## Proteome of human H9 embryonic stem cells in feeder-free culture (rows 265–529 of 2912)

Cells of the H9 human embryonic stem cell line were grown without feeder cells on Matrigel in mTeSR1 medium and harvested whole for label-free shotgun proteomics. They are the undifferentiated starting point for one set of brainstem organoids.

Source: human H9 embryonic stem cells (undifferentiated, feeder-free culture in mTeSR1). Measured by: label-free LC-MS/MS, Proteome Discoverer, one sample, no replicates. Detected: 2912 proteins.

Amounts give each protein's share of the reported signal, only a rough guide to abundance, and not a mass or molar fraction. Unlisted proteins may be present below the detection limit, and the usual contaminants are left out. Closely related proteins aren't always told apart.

RUVBL2, RuvB-like 2: 0.058%
SMARCC1, SWI/SNF complex subunit SMARCC1: 0.058%
HMGN2, Non-histone chromosomal protein HMG-17: 0.057%
DDX3X, ATP-dependent RNA helicase DDX3X: 0.056%
RPL18A, Large ribosomal subunit protein eL20: 0.056%
MYH9, Myosin-9: 0.055%
RANBP2, E3 SUMO-protein ligase RanBP2: 0.055%
RPS15A, Small ribosomal subunit protein uS8: 0.055%
NME2, Nucleoside diphosphate kinase B: 0.055%
H2BC14, Histone H2B type 1-M: 0.054%
SRSF4, Serine/arginine-rich splicing factor 4: 0.054%
RPLP0, Large ribosomal subunit protein uL10: 0.054%
HNRNPDL, Heterogeneous nuclear ribonucleoprotein D-like: 0.054%
SLC2A3, Solute carrier family 2, facilitated glucose transporter member 3: 0.054%
CTNNA1, Catenin alpha-1: 0.053%
NOLC1, Nucleolar and coiled-body phosphoprotein 1: 0.053%
RPS25, Small ribosomal subunit protein eS25: 0.053%
TPR, Nucleoprotein TPR: 0.053%
PSPC1, Paraspeckle component 1: 0.053%
MIF, Macrophage migration inhibitory factor: 0.053%
THRAP3, Thyroid hormone receptor-associated protein 3: 0.053%
TARDBP, TAR DNA-binding protein 43: 0.053%
CHD4, Chromodomain-helicase-DNA-binding protein 4: 0.053%
CANX, Calnexin: 0.052%
NHERF1, Na(+)/H(+) exchange regulatory cofactor NHE-RF1: 0.052%
RPL38, Large ribosomal subunit protein eL38: 0.052%
SNRPD1, Small nuclear ribonucleoprotein Sm D1: 0.051%
RPS29, Small ribosomal subunit protein uS14: 0.051%
RPL35A, Large ribosomal subunit protein eL33: 0.051%
MYL6, Myosin light polypeptide 6: 0.051%
DYNC1H1, Cytoplasmic dynein 1 heavy chain 1: 0.05%
SYNCRIP, Heterogeneous nuclear ribonucleoprotein Q: 0.05%
RPN2, Dolichyl-diphosphooligosaccharide--protein glycosyltransferase subunit 2: 0.05%
TOP1, DNA topoisomerase 1: 0.05%
RUVBL1, RuvB-like 1: 0.049%
EFTUD2, 116 kDa U5 small nuclear ribonucleoprotein component: 0.049%
PRDX2, Peroxiredoxin-2: 0.049%
MKI67, Proliferation marker protein Ki-67: 0.049%
GPI, Glucose-6-phosphate isomerase: 0.049%
HSD17B10, 3-hydroxyacyl-CoA dehydrogenase type-2: 0.048%
GLUD1, Glutamate dehydrogenase 1, mitochondrial: 0.048%
SF3A1, Splicing factor 3A subunit 1: 0.048%
ACLY, ATP-citrate synthase: 0.047%
CCT4, T-complex protein 1 subunit delta: 0.047%
BSG, Basigin: 0.047%
OAT, Ornithine aminotransferase, mitochondrial: 0.047%
PRPF8, Pre-mRNA-processing-splicing factor 8: 0.047%
EIF3A, Eukaryotic translation initiation factor 3 subunit A: 0.047%
MCM4, DNA replication licensing factor MCM4: 0.046%
SRSF2, Serine/arginine-rich splicing factor 2: 0.046%
ATP5PD, ATP synthase peripheral stalk subunit d, mitochondrial: 0.046%
MCM2, DNA replication licensing factor MCM2: 0.046%
RPL34, Large ribosomal subunit protein eL34: 0.046%
MFGE8, Lactadherin: 0.046%
PUF60, Poly(U)-binding-splicing factor PUF60: 0.046%
CCT5, T-complex protein 1 subunit epsilon: 0.045%
SNRNP70, U1 small nuclear ribonucleoprotein 70 kDa: 0.045%
DBN1, Drebrin: 0.045%
ALDH7A1, Alpha-aminoadipic semialdehyde dehydrogenase: 0.045%
NIPSNAP1, Protein NipSnap homolog 1: 0.044%
RANGAP1, Ran GTPase-activating protein 1: 0.044%
TJP1, Tight junction protein 1: 0.044%
STIP1, Stress-induced-phosphoprotein 1: 0.044%
ATP2A2, Sarcoplasmic/endoplasmic reticulum calcium ATPase 2: 0.044%
RPS27, Small ribosomal subunit protein eS27: 0.043%
ADAR, Double-stranded RNA-specific adenosine deaminase: 0.043%
PDHB, Pyruvate dehydrogenase E1 component subunit beta, mitochondrial: 0.043%
AHCY, Adenosylhomocysteinase: 0.043%
RAB7A, Ras-related protein Rab-7a: 0.043%
EIF4A3, Eukaryotic initiation factor 4A-III: 0.043%
ACO2, Aconitate hydratase, mitochondrial: 0.042%
RPLP1, Large ribosomal subunit protein P1: 0.042%
FUBP3, Far upstream element-binding protein 3: 0.042%
MCM5, DNA replication licensing factor MCM5: 0.042%
SNU13, NHP2-like protein 1: 0.042%
ACAA2, 3-ketoacyl-CoA thiolase, mitochondrial: 0.042%
ATP5F1C, ATP synthase F(1) complex subunit gamma, mitochondrial: 0.042%
TCOF1, Treacle protein: 0.041%
CBX3, Chromobox protein homolog 3: 0.041%
PDCD11, Protein RRP5 homolog: 0.041%
HSPA4, Heat shock 70 kDa protein 4: 0.041%
ACTL6A, Actin-like protein 6A: 0.041%
RPS23, Small ribosomal subunit protein uS12: 0.041%
RBBP4, Histone-binding protein RBBP4: 0.04%
IMPDH2, Inosine-5'-monophosphate dehydrogenase 2: 0.04%
TMED10, Transmembrane emp24 domain-containing protein 10: 0.04%
FADS2, Acyl-CoA 6-desaturase: 0.04%
RPS5, Small ribosomal subunit protein uS7: 0.04%
RPLP2, Large ribosomal subunit protein P2: 0.04%
RBM4, RNA-binding protein 4: 0.04%
DLD, Dihydrolipoyl dehydrogenase, mitochondrial: 0.039%
RPS21, Small ribosomal subunit protein eS21: 0.039%
SUMO3, Small ubiquitin-related modifier 3: 0.039%
SET, Protein SET: 0.039%
RPS17, Small ribosomal subunit protein eS17: 0.038%
RPL30, Large ribosomal subunit protein eL30: 0.038%
CTNNB1, Catenin beta-1: 0.038%
CTNND1, Catenin delta-1: 0.038%
TRA2B, Transformer-2 protein homolog beta: 0.038%
ACTBL2, Beta-actin-like protein 2: 0.038%
SLTM, SAFB-like transcription modulator: 0.038%
HDAC2, Histone deacetylase 2: 0.037%
SALL4, Sal-like protein 4: 0.037%
RPL36, Large ribosomal subunit protein eL36: 0.037%
MCM6, DNA replication licensing factor MCM6: 0.037%
CLDN6, Claudin-6: 0.036%
WDR1, WD repeat-containing protein 1: 0.036%
ALDH1B1, Aldehyde dehydrogenase X, mitochondrial: 0.036%
DPPA4, Developmental pluripotency-associated protein 4: 0.036%
AIFM1, Apoptosis-inducing factor 1, mitochondrial: 0.036%
RPS26, Small ribosomal subunit protein eS26: 0.036%
GNAI2, Guanine nucleotide-binding protein G(i) subunit alpha-2: 0.036%
RPL28, Large ribosomal subunit protein eL28: 0.035%
PLEC, Plectin: 0.035%
CCAR2, Cell cycle and apoptosis regulator protein 2: 0.035%
SUPT16H, FACT complex subunit SPT16: 0.035%
RAB1A, Ras-related protein Rab-1A: 0.035%
SRP9, Signal recognition particle 9 kDa protein: 0.035%
RPS15, Small ribosomal subunit protein uS19: 0.035%
SFXN1, Sideroflexin-1: 0.034%
UCHL1, Ubiquitin carboxyl-terminal hydrolase isozyme L1: 0.034%
MCM3, DNA replication licensing factor MCM3: 0.034%
NOP58, Nucleolar protein 58: 0.034%
TXNDC5, Thioredoxin domain-containing protein 5: 0.034%
ATP5ME, ATP synthase F(0) complex subunit e, mitochondrial: 0.033%
PEBP1, Phosphatidylethanolamine-binding protein 1: 0.033%
PLD3, 5'-3' exonuclease PLD3: 0.033%
PCBP2, Poly(rC)-binding protein 2: 0.033%
AK2, Adenylate kinase 2, mitochondrial: 0.033%
SRSF9, Serine/arginine-rich splicing factor 9: 0.033%
POLDIP3, Polymerase delta-interacting protein 3: 0.033%
LRRC59, Leucine-rich repeat-containing protein 59: 0.033%
SNRPD2, Small nuclear ribonucleoprotein Sm D2: 0.033%
SMU1, WD40 repeat-containing protein SMU1: 0.032%
TUBB4B, Tubulin beta-4B chain: 0.032%
HADHB, Trifunctional enzyme subunit beta, mitochondrial: 0.032%
RPL32, Large ribosomal subunit protein eL32: 0.031%
PDHA1, Pyruvate dehydrogenase E1 component subunit alpha, somatic form, mitochondrial: 0.031%
STMN1, Stathmin: 0.031%
CALD1, Caldesmon: 0.031%
PYCR1, Pyrroline-5-carboxylate reductase 1, mitochondrial: 0.031%
PTMS, Parathymosin: 0.031%
TPM1, Tropomyosin alpha-1 chain: 0.031%
SMC1A, Structural maintenance of chromosomes protein 1A: 0.031%
CHTOP, Chromatin target of PRMT1 protein: 0.031%
SLC25A13, Electrogenic aspartate/glutamate antiporter SLC25A13, mitochondrial: 0.031%
ITGB1, Integrin beta-1: 0.031%
DKC1, H/ACA ribonucleoprotein complex subunit DKC1: 0.03%
MRPL12, Large ribosomal subunit protein bL12m: 0.03%
TFRC, Transferrin receptor protein 1: 0.03%
RTCB, RNA-splicing ligase RtcB homolog: 0.03%
CS, Citrate synthase, mitochondrial: 0.03%
EIF3I, Eukaryotic translation initiation factor 3 subunit I: 0.03%
GNL3, Guanine nucleotide-binding protein-like 3: 0.03%
MTHFD1, C-1-tetrahydrofolate synthase, cytoplasmic: 0.03%
FH, Fumarate hydratase, mitochondrial: 0.03%
XRN2, 5'-3' exoribonuclease 2: 0.029%
STOML2, Stomatin-like protein 2, mitochondrial: 0.029%
EIF4G1, Eukaryotic translation initiation factor 4 gamma 1: 0.029%
ATAD3B, ATPase family AAA domain-containing protein 3B: 0.029%
RHOA, Transforming protein RhoA: 0.029%
RPS24, Small ribosomal subunit protein eS24: 0.029%
SMARCA4, SWI/SNF-related matrix-associated actin-dependent regulator of chromatin subfamily A member 4: 0.029%
TAF15, TATA-binding protein-associated factor 2N: 0.028%
TUBB2A, Tubulin beta-2A chain: 0.028%
CBX5, Chromobox protein homolog 5: 0.028%
SMC3, Structural maintenance of chromosomes protein 3: 0.028%
PA2G4, Proliferation-associated protein 2G4: 0.028%
SNRPE, Small nuclear ribonucleoprotein E: 0.028%
HDLBP, Vigilin: 0.028%
ATP5PB, ATP synthase peripheral stalk subunit b, mitochondrial: 0.028%
CACYBP, Calcyclin-binding protein: 0.028%
CELF1, CUGBP Elav-like family member 1: 0.028%
ALPL, Alkaline phosphatase, tissue-nonspecific isozyme: 0.028%
PPP2R1A, Serine/threonine-protein phosphatase 2A 65 kDa regulatory subunit A alpha isoform: 0.028%
SSBP1, Single-stranded DNA-binding protein, mitochondrial: 0.028%
FAU, Ubiquitin-like FUBI-ribosomal protein eS30 fusion protein: 0.028%
H2BC5, Histone H2B type 1-D: 0.028%
FKBP3, Peptidyl-prolyl cis-trans isomerase FKBP3: 0.028%
LMAN1, Protein ERGIC-53: 0.028%
HNRNPUL1, Heterogeneous nuclear ribonucleoprotein U-like protein 1: 0.027%
EIF6, Eukaryotic translation initiation factor 6: 0.027%
LDHA, L-lactate dehydrogenase A chain: 0.027%
LMNA, Prelamin-A/C: 0.027%
SSB, Lupus La protein: 0.027%
BCLAF1, Bcl-2-associated transcription factor 1: 0.027%
CDC5L, Cell division cycle 5-like protein: 0.027%
SNRPA1, U2 small nuclear ribonucleoprotein A': 0.027%
H2AX, Histone H2AX: 0.027%
NDUFS1, NADH-ubiquinone oxidoreductase 75 kDa subunit, mitochondrial: 0.027%
CYC1, Cytochrome c1, heme protein, mitochondrial: 0.027%
EEF1B2, Elongation factor 1-beta: 0.027%
CDK1, Cyclin-dependent kinase 1: 0.027%
FDFT1, Squalene synthase: 0.026%
SON, Protein SON: 0.026%
API5, Apoptosis inhibitor 5: 0.026%
MDH1, Malate dehydrogenase, cytoplasmic: 0.026%
UGGT1, UDP-glucose:glycoprotein glucosyltransferase 1: 0.026%
CAPZB, F-actin-capping protein subunit beta: 0.026%
CAPZA1, F-actin-capping protein subunit alpha-1: 0.026%
ZNF326, DBIRD complex subunit ZNF326: 0.026%
HCFC1, Host cell factor 1: 0.026%
ECH1, Delta(3,5)-Delta(2,4)-dienoyl-CoA isomerase, mitochondrial: 0.026%
EIF5A, Eukaryotic translation initiation factor 5A-1: 0.026%
DARS1, Aspartate--tRNA ligase, cytoplasmic: 0.026%
COX6C, Cytochrome c oxidase subunit 6C: 0.026%
ST13, Hsc70-interacting protein: 0.025%
FKBP4, Peptidyl-prolyl cis-trans isomerase FKBP4: 0.025%
EPRS1, Bifunctional glutamate/proline--tRNA ligase: 0.025%
VAT1, Synaptic vesicle membrane protein VAT-1 homolog: 0.025%
RNPS1, RNA-binding protein with serine-rich domain 1: 0.025%
YWHAG, 14-3-3 protein gamma: 0.025%
SALL2, Sal-like protein 2: 0.025%
AK4, Adenylate kinase 4, mitochondrial: 0.025%
BTF3, Transcription factor BTF3: 0.025%
EIF4B, Eukaryotic translation initiation factor 4B: 0.025%
DAZAP1, DAZ-associated protein 1: 0.025%
DLST, Dihydrolipoyllysine-residue succinyltransferase component of 2-oxoglutarate dehydrogenase complex, mitochondrial: 0.025%
HNRNPUL2, Heterogeneous nuclear ribonucleoprotein U-like protein 2: 0.025%
ATP5F1E, ATP synthase F(1) complex subunit epsilon, mitochondrial: 0.025%
RPS28, Small ribosomal subunit protein eS28: 0.025%
BANF1, Barrier-to-autointegration factor: 0.025%
GTPBP4, GTP-binding protein 4: 0.024%
LAMC1, Laminin subunit gamma-1: 0.024%
EIF2S3, Eukaryotic translation initiation factor 2 subunit 3: 0.024%
IDH1, Isocitrate dehydrogenase [NADP] cytoplasmic: 0.024%
DDX18, ATP-dependent RNA helicase DDX18: 0.024%
NAT10, RNA cytidine acetyltransferase: 0.024%
NCLN, BOS complex subunit NCLN: 0.024%
GNB1, Guanine nucleotide-binding protein G(I)/G(S)/G(T) subunit beta-1: 0.024%
SF1, Splicing factor 1: 0.024%
HMGB3, High mobility group protein B3: 0.024%
RBM39, RNA-binding protein 39: 0.024%
ATP1B3, Sodium/potassium-transporting ATPase subunit beta-3: 0.024%
TIA1, Cytotoxic granule associated RNA binding protein TIA1: 0.024%
MYBBP1A, Myb-binding protein 1A: 0.024%
CORO1C, Coronin-1C: 0.023%
NUP93, Nuclear pore complex protein Nup93: 0.023%
MT-CO2, Cytochrome c oxidase subunit 2: 0.023%
EIF3CL, Eukaryotic translation initiation factor 3 subunit C-like protein: 0.023%
ACAT1, Acetyl-CoA acetyltransferase, mitochondrial: 0.023%
RBM3, RNA-binding protein 3: 0.023%
HMGA2, High mobility group protein HMGI-C: 0.023%
COPA, Coatomer subunit alpha: 0.023%
HADH, Hydroxyacyl-coenzyme A dehydrogenase, mitochondrial: 0.023%
PGD, 6-phosphogluconate dehydrogenase, decarboxylating: 0.023%
PSMA5, Proteasome subunit alpha type-5: 0.023%
SLC16A1, Monocarboxylate transporter 1: 0.023%
PSMA1, Proteasome subunit alpha type-1: 0.023%
ESYT1, Extended synaptotagmin-1: 0.023%
CAPRIN1, Caprin-1: 0.023%
ARID3B, AT-rich interactive domain-containing protein 3B: 0.022%
PDLIM1, PDZ and LIM domain protein 1: 0.022%
KIF5C, Kinesin heavy chain isoform 5C: 0.022%
ERLIN2, Erlin-2: 0.022%
SRP14, Signal recognition particle 14 kDa protein: 0.022%
ATIC, Bifunctional purine biosynthesis protein ATIC: 0.022%
SRSF10, Serine/arginine-rich splicing factor 10: 0.022%
RCN1, Reticulocalbin-1: 0.022%
BUB3, Mitotic checkpoint protein BUB3: 0.022%
DDX42, ATP-dependent RNA helicase DDX42: 0.022%
EPB41L2, Band 4.1-like protein 2: 0.022%
PSMA6, Proteasome subunit alpha type-6: 0.022%
GDI2, Rab GDP dissociation inhibitor beta: 0.022%
H1-0, Histone H1.0: 0.022%